**MTR10 mRNA transport regulator MTR10, Saccharomyces cerevisiae**

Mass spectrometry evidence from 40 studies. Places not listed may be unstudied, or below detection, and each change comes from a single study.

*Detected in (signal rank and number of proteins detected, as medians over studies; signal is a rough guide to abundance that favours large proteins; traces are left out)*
- cultured cells	rank 1900 of 3700 (35 studies, middle half 1500 to 2400)

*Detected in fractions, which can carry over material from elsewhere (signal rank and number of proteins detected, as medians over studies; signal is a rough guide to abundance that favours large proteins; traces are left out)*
- cultured cells, ribosomes	rank 490 of 1900 (1 study)

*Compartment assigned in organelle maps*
- cytosol (UniProt gives nucleus)	yeast cells

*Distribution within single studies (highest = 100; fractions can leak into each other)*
- fractions of cultured cells: cytosol 100, 12,000 g pellet 19, 3,000 g pellet 18, 6,000 g pellet 17, down to 78,000 g pellet 2

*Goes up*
- 42 °C for 30 min vs 25 °C, control strain — Saccharomyces cerevisiae anchor-away strain cells — 1.9x (n=3)
- 42 °C for 30 min vs 25 °C, Hsf1-depleted Msn2/4-deleted cells — Saccharomyces cerevisiae anchor-away strain cells — 2.2x (n=3)
- desiccated and rehydrated soluble fraction vs total lysate — clarified lysate of Saccharomyces cerevisiae BY4742 cells from log-phase culture — 1.5x (n=3)

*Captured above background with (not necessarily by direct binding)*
- GFP-Sgt1 pull-down vs GFP alone, after heat shock at 42 °C for 30 min — anti-GFP pull-downs from Saccharomyces cerevisiae cells expressing GFP or GFP-Sgt1 — 2.2x (n=4)
- wild-type uS5-FTP pull-down vs FTP alone — FTP affinity purifications from Saccharomyces cerevisiae cells — quantified only in uS5 wild type (n=4)
- Tom6 wild-type trap-peptide pull-down vs cysteine-blocked control beads — pull-downs with peptide-coupled SulfoLink beads from cytosolic fractions of Saccharomyces cerevisiae grown on glycerol medium — 21x (n=3)